# NOP14, Nucleolar complex protein 14 in Saccharomyces cerevisiae

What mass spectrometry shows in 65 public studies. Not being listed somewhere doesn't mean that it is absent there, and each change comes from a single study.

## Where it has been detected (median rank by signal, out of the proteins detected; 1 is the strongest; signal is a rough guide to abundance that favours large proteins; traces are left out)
* cultured cells: no. 1200 of 3400 (55 studies, middle half 960 to 1500)

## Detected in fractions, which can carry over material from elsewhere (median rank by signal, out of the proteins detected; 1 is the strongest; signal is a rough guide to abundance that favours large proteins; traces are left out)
* cultured cells, nucleus: no. 140 of 3400 (1 study)
* cultured cells, chromatin: no. 210 of 4300 (2 studies)
* cultured cells, crude membranes: no. 290 of 3500 (1 study)
* cultured cells, 78,000 g pellet: no. 510 of 2800 (1 study)
* cultured cells, carbonate-washed membranes: no. 670 of 2900 (1 study)
* cultured cells, insoluble fraction: no. 730 of 3200 (2 studies, 630 to 830)
* cultured cells, ribosomes: no. 570 of 1900 (1 study)
* cultured cells, mitochondria: no. 740 of 3000 (1 study)
* cultured cells, 24,000 g pellet: no. 900 of 3400 (1 study)

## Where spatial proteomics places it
* nucleus: yeast cells

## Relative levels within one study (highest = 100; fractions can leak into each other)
* fractions of cultured cells: crude membranes 100, ER membranes, Rtn1 immunoisolation 99, carbonate-washed membranes 52, whole 49
* fractions of cultured cells: 78,000 g pellet 100, 24,000 g pellet 62, 1,000 g pellet 46, 12,000 g pellet 39, down to 6,000 g pellet 28

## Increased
* 2 h recovery vs YPE growth, wild type — Saccharomyces cerevisiae cells — 2.1x (n=3)

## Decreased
* tunicamycin (4 h) vs untreated — wild-type Saccharomyces cerevisiae cells grown in SCD medium — 2.2x (n=4)
* ups1Δ vs wild type — Saccharomyces cerevisiae cells grown in synthetic complete glucose medium — 1.6x (n=4)
* Zeocin vs untreated, in wild-type cells — chromatin fraction of alpha-factor G1-arrested Saccharomyces cerevisiae cells — 2.7x (n=3)
* 42 °C for 60 min vs 25 °C, Hsf1-depleted Msn2/4-deleted cells — Saccharomyces cerevisiae cells — 1.8x (n=3)
* 37 °C for 60 min vs 25 °C, Hsf1-depleted Msn2/4-deleted cells — Saccharomyces cerevisiae cells — 1.5x (n=3)
* 42 °C for 30 min vs 25 °C, Hsf1-depleted Msn2/4-deleted cells — Saccharomyces cerevisiae anchor-away strain cells — 1.6x (n=3)
* Hsf1 depletion with Msn2/Msn4 deletion vs control strain, at 42 °C for 30 min — Saccharomyces cerevisiae anchor-away strain cells — 1.5x (n=3)
* desiccated and rehydrated soluble fraction vs total lysate — clarified lysate of Saccharomyces cerevisiae BY4742 cells from log-phase culture — 1.7x (n=3)
* 8 mM DTT (2 h) vs untreated — whole-cell homogenate of Saccharomyces cerevisiae (strain SSY122) cells grown in SCD medium — 1.6x (n=3)
* 2 ug/ml tunicamycin (3 h) vs untreated — whole-cell homogenate of Saccharomyces cerevisiae (strain SSY122) cells grown in SCD medium — 1.8x (n=3)
* ethanol vs glucose as carbon source, wild type — Saccharomyces cerevisiae cells — 2.3x (n=4)

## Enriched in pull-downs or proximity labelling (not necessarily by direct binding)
* eGFP-Atg8 pull-down (wild-type Ede1) vs untagged control — anti-GFP pull-downs from rapamycin-treated Saccharomyces cerevisiae cells — 6.8x (n=4)
* eGFP-Atg8 pull-down (Ede1 AIM mutant) vs untagged control — anti-GFP pull-downs from rapamycin-treated Saccharomyces cerevisiae cells — 8.6x (n=4)
* eGFP-Atg8 pull-down vs untagged control — anti-GFP pull-downs from rapamycin-treated Saccharomyces cerevisiae cells — 2.2x (n=4)
* Pwp2-GFP pull-down vs GFP alone, both with empty vector — GFP-Trap pull-downs from baker's yeast cells — 41x (n=4)
* Pwp2-GFP pull-down vs GFP alone, both with b2-DHFR clogger induced — GFP-Trap pull-downs from baker's yeast cells — 74x (n=4)
* Utp18-GFP pull-down vs GFP alone, both with empty vector — GFP-Trap pull-downs from baker's yeast cells — 37x (n=4)
* Utp18-GFP pull-down vs GFP alone, both with b2-DHFR clogger induced — GFP-Trap pull-downs from baker's yeast cells — 58x (n=4)

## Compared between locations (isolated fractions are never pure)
* pellet vs supernatant fraction, unstressed — high-speed sedimentation fractions of cross-linked lysate of Saccharomyces cerevisiae cells expressing Myc-tagged Tpk3 — 14x higher (n=3)